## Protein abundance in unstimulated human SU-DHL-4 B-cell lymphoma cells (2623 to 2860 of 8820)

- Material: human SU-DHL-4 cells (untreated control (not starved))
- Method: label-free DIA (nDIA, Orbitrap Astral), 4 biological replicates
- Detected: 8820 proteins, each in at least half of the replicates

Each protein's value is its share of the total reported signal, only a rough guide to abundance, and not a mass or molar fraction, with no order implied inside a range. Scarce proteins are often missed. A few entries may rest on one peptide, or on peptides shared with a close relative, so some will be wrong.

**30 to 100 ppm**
gene,accession,description
ABCB7,O75027,"Iron-sulfur clusters transporter ABCB7, mitochondrial"
ABCC1,P33527,Multidrug resistance-associated protein 1
ADD3,Q9UEY8,Gamma-adducin
AKAP13,Q12802,A-kinase anchor protein 13
AKR1B10,O60218,Aldo-keto reductase family 1 member B10
ANKRD13A,Q8IZ07,Ankyrin repeat domain-containing protein 13A
ANKRD44,Q8N8A2,Serine/threonine-protein phosphatase 6 regulatory ankyrin repeat subunit B
APIP,Q96GX9,Methylthioribulose-1-phosphate dehydratase
ARHGAP45,Q92619,Rho GTPase-activating protein 45
ARHGAP9,Q9BRR9,Rho GTPase-activating protein 9
ARHGEF17,Q96PE2,Rho guanine nucleotide exchange factor 17
ARHGEF18,A0A590UK10,Rho guanine nucleotide exchange factor 18
ATG4B,Q9Y4P1,Cysteine protease ATG4B
ATG7,O95352,Ubiquitin-like modifier-activating enzyme ATG7
ATM,Q13315,Serine-protein kinase ATM
ATP2A3,Q93084,Sarcoplasmic/endoplasmic reticulum calcium ATPase 3
BCL10,O95999,B-cell lymphoma/leukemia 10
BDH1,Q02338,"D-beta-hydroxybutyrate dehydrogenase, mitochondrial"
BET1,O15155,BET1 homolog
BIN1,O00499,Myc box-dependent-interacting protein 1
BPNT2,Q9NX62,"Golgi-resident adenosine 3',5'-bisphosphate 3'-phosphatase"
BPTF,Q12830,Nucleosome-remodeling factor subunit BPTF
CD19,P15391,B-lymphocyte antigen CD19
CD38,P28907,ADP-ribosyl cyclase/cyclic ADP-ribose hydrolase 1
CD63,P08962,CD63 antigen
CDC23,Q9UJX2,Cell division cycle protein 23 homolog
CFAP298,P57076,Cilia- and flagella-associated protein 298
CHMP1A,Q9HD42,Charged multivesicular body protein 1a
CHMP2A,O43633,Charged multivesicular body protein 2a
CLASP2,O75122,CLIP-associating protein 2
CNIH4,Q9P003,Protein cornichon homolog 4
CNOT2,Q9NZN8,CCR4-NOT transcription complex subunit 2
CNOT7,Q9UIV1,CCR4-NOT transcription complex subunit 7
COG6,Q9Y2V7,Conserved oligomeric Golgi complex subunit 6
COMMD10,Q9Y6G5,COMM domain-containing protein 10
COMMD4,Q9H0A8,COMM domain-containing protein 4
CRK,P46108,Adapter molecule crk
CTR9,Q6PD62,RNA polymerase-associated protein CTR9 homolog
CTSB,P07858,Cathepsin B
CUX2,O14529,Homeobox protein cut-like 2
CWC22,Q9HCG8,Pre-mRNA-splicing factor CWC22 homolog
DCAF1,Q9Y4B6,DDB1- and CUL4-associated factor 1
DCAF13,Q9NV06,DDB1- and CUL4-associated factor 13
DCAF7,P61962,DDB1- and CUL4-associated factor 7
DDX54,Q8TDD1,ATP-dependent RNA helicase DDX54
DGUOK,Q16854,"Deoxyguanosine kinase, mitochondrial"
DHPS,P49366,Deoxyhypusine synthase
DNAJC19,Q96DA6,Mitochondrial import inner membrane translocase subunit TIM14
DNMBP,Q6XZF7,Dynamin-binding protein
DOCK8,Q8NF50,Dedicator of cytokinesis protein 8
DYNLL2,Q96FJ2,"Dynein light chain 2, cytoplasmic"
EMC2,Q15006,ER membrane protein complex subunit 2
EMC3,Q9P0I2,ER membrane protein complex subunit 3
ENO2,P09104,Gamma-enolase
ERI1,Q8IV48,3'-5' exoribonuclease 1
EXOSC7,Q15024,Exosome complex component RRP42
F13A1,P00488,Coagulation factor XIII A chain
FAHD2A,Q96GK7,"Oxaloacetate tautomerase FAHD2A, mitochondrial"
FAM43A,Q8N2R8,Protein FAM43A
FLAD1,Q8NFF5,FAD synthase
FLNA,P21333,Filamin-A
GALNT2,Q10471,Polypeptide N-acetylgalactosaminyltransferase 2
GGA1,Q9UJY5,ADP-ribosylation factor-binding protein GGA1
GLMN,Q92990,Glomulin
GMDS,O60547,"GDP-mannose 4,6 dehydratase"
GPT2,Q8TD30,Alanine aminotransferase 2
GTF3C5,Q9Y5Q8,General transcription factor 3C polypeptide 5
GTSF1,Q8WW33,Gametocyte-specific factor 1
GYS1,P13807,"Glycogen [starch] synthase, muscle"
HIF1AN,Q9NWT6,Hypoxia-inducible factor 1-alpha inhibitor
HIGD1A,Q9Y241,"HIG1 domain family member 1A, mitochondrial"
HLTF,Q14527,Helicase-like transcription factor
HSD17B11,Q8NBQ5,Estradiol 17-beta-dehydrogenase 11
HSDL1,Q3SXM5,Inactive hydroxysteroid dehydrogenase-like protein 1
ILKAP,Q9H0C8,Integrin-linked kinase-associated serine/threonine phosphatase 2C
ILVBL,A1L0T0,2-hydroxyacyl-CoA lyase 2
IRAK4,Q9NWZ3,Interleukin-1 receptor-associated kinase 4
ISOC2,Q96AB3,Isochorismatase domain-containing protein 2
ISY1,Q9ULR0,Pre-mRNA-splicing factor ISY1 homolog
ITGB2,P05107,Integrin beta-2
ITPRIP,Q8IWB1,"Inositol 1,4,5-trisphosphate receptor-interacting protein"
KDM2A,Q9Y2K7,Lysine-specific demethylase 2A
KGD4,P82909,Alpha-ketoglutarate dehydrogenase component 4
LARP7,Q4G0J3,La-related protein 7
LARS2,Q15031,"Leucine--tRNA ligase, mitochondrial"
LIG3,P49916,DNA ligase 3
LIN7C,Q9NUP9,Protein lin-7 homolog C
LIPA,P38571,Lysosomal acid lipase/cholesteryl ester hydrolase
LPCAT3,Q6P1A2,Lysophospholipid acyltransferase 5
LRWD1,Q9UFC0,Leucine-rich repeat and WD repeat-containing protein 1
MAP2,P11137,Microtubule-associated protein 2
MCMBP,Q9BTE3,Mini-chromosome maintenance complex-binding protein
MECP2,P51608,Methyl-CpG-binding protein 2
MED20,Q9H944,Mediator of RNA polymerase II transcription subunit 20
METTL13,Q8N6R0,eEF1A lysine and N-terminal methyltransferase
METTL16,Q86W50,RNA N(6)-adenosine-methyltransferase METTL16
METTL3,Q86U44,N(6)-adenosine-methyltransferase catalytic subunit METTL3
MFN1,Q8IWA4,Mitofusin-1
MIEN1,Q9BRT3,Migration and invasion enhancer 1
MLH1,P40692,DNA mismatch repair protein Mlh1
MMGT1,Q8N4V1,ER membrane protein complex subunit 5
MMS19,Q96T76,MMS19 nucleotide excision repair protein homolog
MMUT,P22033,"Methylmalonyl-CoA mutase, mitochondrial"
MRPL15,Q9P015,Large ribosomal subunit protein uL15m
MRPL18,Q9H0U6,Large ribosomal subunit protein uL18m
MRPL23,Q16540,Large ribosomal subunit protein uL23m
MRPL50,Q8N5N7,Large ribosomal subunit protein mL50
MRPS24,Q96EL2,Small ribosomal subunit protein uS3m
MRPS35,P82673,Small ribosomal subunit protein mS35
MRPS9,P82933,Small ribosomal subunit protein uS9m
MSMO1,Q15800,Methylsterol monooxygenase 1
NCOA5,Q9HCD5,Nuclear receptor coactivator 5
NDUFB8,O95169,"NADH dehydrogenase [ubiquinone] 1 beta subcomplex subunit 8, mitochondrial"
NELFCD,Q8IXH7,Negative elongation factor C/D
NOC3L,Q8WTT2,Nucleolar complex protein 3 homolog
NOP10,Q9NPE3,H/ACA ribonucleoprotein complex subunit 3
NOP9,Q86U38,Nucleolar protein 9
NTMT1,Q9BV86,N-terminal Xaa-Pro-Lys N-methyltransferase 1
NUBP1,P53384,Cytosolic Fe-S cluster assembly factor NUBP1
NUCB1,Q02818,Nucleobindin-1
NUDCD3,Q8IVD9,NudC domain-containing protein 3
NUP58,Q9BVL2,Nucleoporin p58/p45
OARD1,Q9Y530,ADP-ribose glycohydrolase OARD1
ORC4,O43929,Origin recognition complex subunit 4
OSBPL3,Q9H4L5,Oxysterol-binding protein-related protein 3
PAAF1,Q9BRP4,Proteasomal ATPase-associated factor 1
PAM16,Q9Y3D7,Mitochondrial import inner membrane translocase subunit TIM16
PAXX,Q9BUH6,Protein PAXX
PCBD1,P61457,Pterin-4-alpha-carbinolamine dehydratase
PCF11,O94913,Pre-mRNA cleavage complex 2 protein Pcf11
PCID2,Q5JVF3,PCI domain-containing protein 2
PDCL3,Q9H2J4,Phosducin-like protein 3
PDHX,O00330,"Pyruvate dehydrogenase protein X component, mitochondrial"
PDK1,Q15118,"[Pyruvate dehydrogenase (acetyl-transferring)] kinase isozyme 1, mitochondrial"
PDLIM7,Q9NR12,PDZ and LIM domain protein 7
PIK3C3,Q8NEB9,Phosphatidylinositol 3-kinase catalytic subunit type 3
PIK3R4,Q99570,Phosphoinositide 3-kinase regulatory subunit 4
PLCG1,P19174,"1-phosphatidylinositol 4,5-bisphosphate phosphodiesterase gamma-1"
PLEKHA2,Q9HB19,Pleckstrin homology domain-containing family A member 2
PLS3,P13797,Plastin-3
POLD3,Q15054,DNA polymerase delta subunit 3
POLR1A,O95602,DNA-directed RNA polymerase I subunit RPA1
POTEF,A5A3E0,POTE ankyrin domain family member F
PPAN,Q9NQ55,Suppressor of SWI4 1 homolog
PPFIBP2,Q8ND30,Liprin-beta-2
PPM1B,O75688,Protein phosphatase 1B
PPP3CC,P48454,Serine/threonine-protein phosphatase 2B catalytic subunit gamma isoform
PPWD1,Q96BP3,Peptidylprolyl isomerase domain and WD repeat-containing protein 1
PRKD2,Q9BZL6,Serine/threonine-protein kinase D2
PSME4,Q14997,Proteasome activator complex subunit 4
PTER,Q96BW5,N-acetyltaurine hydrolase
PUM2,Q8TB72,Pumilio homolog 2
QSOX2,Q6ZRP7,Sulfhydryl oxidase 2
RAB11FIP1,Q6WKZ4,Rab11 family-interacting protein 1
RAB22A,Q9UL26,Ras-related protein Rab-22A
RABGAP1,Q9Y3P9,Rab GTPase-activating protein 1
RABGGTA,Q92696,Geranylgeranyl transferase type-2 subunit alpha
RACGAP1,Q9H0H5,Rac GTPase-activating protein 1
RAF1,P04049,RAF proto-oncogene serine/threonine-protein kinase
RAP2A,P10114,Ras-related protein Rap-2a
RBM22,Q9NW64,Pre-mRNA-splicing factor RBM22
RBM26,Q5T8P6,RNA-binding protein 26
RBM27,Q9P2N5,RNA-binding protein 27
RCL1,Q9Y2P8,RNA 3'-terminal phosphate cyclase-like protein
RETREG3,Q86VR2,Reticulophagy regulator 3
RFX1,P22670,MHC class II regulatory factor RFX1
RHOT1,Q8IXI2,Mitochondrial Rho GTPase 1
RNF2,Q99496,E3 ubiquitin-protein ligase RING2
RNF20,Q5VTR2,E3 ubiquitin-protein ligase BRE1A
RRP7A,Q9Y3A4,Ribosomal RNA-processing protein 7 homolog A
S100A13,Q99584,Protein S100-A13
S100A4,P26447,Protein S100-A4
SCAF11,Q99590,Protein SCAF11
SCARB1,Q8WTV0,Scavenger receptor class B member 1
SCRIB,Q14160,Protein scribble homolog
SEC11C,Q9BY50,Signal peptidase complex catalytic subunit SEC11C
SEC24B,O95487,Protein transport protein Sec24B
SEC63,Q9UGP8,Translocation protein SEC63 homolog
SETD7,Q8WTS6,Histone-lysine N-methyltransferase SETD7
SFT2D2,O95562,Vesicle transport protein SFT2B
SGPL1,O95470,Sphingosine-1-phosphate lyase 1
SHC1,P29353,SHC-transforming protein 1
SHOC2,Q9UQ13,Leucine-rich repeat protein SHOC-2
SHPK,Q9UHJ6,Sedoheptulokinase
SIPA1,Q96FS4,Signal-induced proliferation-associated protein 1
SKIC3,Q6PGP7,Superkiller complex protein 3
SMAD3,P84022,Mothers against decapentaplegic homolog 3
SMN1,Q16637,Survival motor neuron protein
SMPD4,Q9NXE4,Sphingomyelin phosphodiesterase 4
SMYD5,Q6GMV2,Protein-lysine N-trimethyltransferase SMYD5
SNRPC,P09234,U1 small nuclear ribonucleoprotein C
SNX12,Q9UMY4,Sorting nexin-12
SNX4,O95219,Sorting nexin-4
SPAG9,O60271,C-Jun-amino-terminal kinase-interacting protein 4
SPI1,P17947,Transcription factor PU.1
SPTLC1,O15269,Serine palmitoyltransferase 1
SQSTM1,Q13501,Sequestosome-1
SRP19,P09132,Signal recognition particle 19 kDa protein
STARD7,Q9NQZ5,"StAR-related lipid transfer protein 7, mitochondrial"
STAT1,P42224,Signal transducer and activator of transcription 1-alpha/beta
STX6,O43752,Syntaxin-6
STXBP2,Q15833,Syntaxin-binding protein 2
TBC1D1,Q86TI0,TBC1 domain family member 1
TBC1D5,Q92609,TBC1 domain family member 5
TBCC,Q15814,Tubulin-specific chaperone C
TBCE,Q15813,Tubulin-specific chaperone E
TEX264,Q9Y6I9,Testis-expressed protein 264
TIMM8B,Q9Y5J9,Mitochondrial import inner membrane translocase subunit Tim8 B
TMED7,Q9Y3B3,Transmembrane emp24 domain-containing protein 7
TPRKB,Q9Y3C4,EKC/KEOPS complex subunit TPRKB
TRAPPC4,Q9Y296,Trafficking protein particle complex subunit 4
TRAPPC5,Q8IUR0,Trafficking protein particle complex subunit 5
TRIP10,Q15642,Cdc42-interacting protein 4
TRIP12,Q14669,E3 ubiquitin-protein ligase TRIP12
TRMT5,Q32P41,tRNA (guanine(37)-N(1))-methyltransferase
TRUB1,Q8WWH5,Pseudouridylate synthase TRUB1
TSC22D4,Q9Y3Q8,TSC22 domain family protein 4
TSTD1,Q8NFU3,Thiosulfate:glutathione sulfurtransferase
UBE3C,Q15386,Ubiquitin-protein ligase E3C
UHRF1,Q96T88,E3 ubiquitin-protein ligase UHRF1
UPF3B,Q9BZI7,Regulator of nonsense transcripts 3B
URB2,Q14146,Unhealthy ribosome biogenesis protein 2 homolog
USP24,Q9UPU5,Ubiquitin carboxyl-terminal hydrolase 24
USP47,Q96K76,Ubiquitin carboxyl-terminal hydrolase 47
UTP14C,Q5TAP6,U3 small nucleolar RNA-associated protein 14 homolog C
VAV2,P52735,Guanine nucleotide exchange factor VAV2
VPS16,Q9H269,Vacuolar protein sorting-associated protein 16 homolog
WASHC3,Q9Y3C0,WASH complex subunit 3
WDHD1,O75717,WD repeat and HMG-box DNA-binding protein 1
WDR4,P57081,tRNA (guanine-N(7)-)-methyltransferase non-catalytic subunit WDR4
XPO4,Q9C0E2,Exportin-4
XRN1,Q8IZH2,5'-3' exoribonuclease 1
YIF1B,Q5BJH7,Protein YIF1B
ZC3H4,Q9UPT8,Zinc finger CCCH domain-containing protein 4
ZFR,Q96KR1,Zinc finger RNA-binding protein
ZNF512,Q96ME7,Zinc finger protein 512
ZNF638,Q14966,Zinc finger protein 638
ZWILCH,Q9H900,Protein zwilch homolog